Title: A0A287JL06 (Sulfotransferase) in Hordeum vulgare

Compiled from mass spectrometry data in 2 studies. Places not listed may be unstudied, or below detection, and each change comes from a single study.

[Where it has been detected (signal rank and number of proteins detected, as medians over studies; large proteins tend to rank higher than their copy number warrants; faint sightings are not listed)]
root	rank 330 of 1900 (1 study)
root tip	rank 1200 of 3900 (1 study)
shoot	rank 1100 of 1800 (1 study)

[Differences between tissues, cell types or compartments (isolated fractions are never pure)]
shoot vs root, untreated — Hordeum vulgare — 4-fold lower (n=3)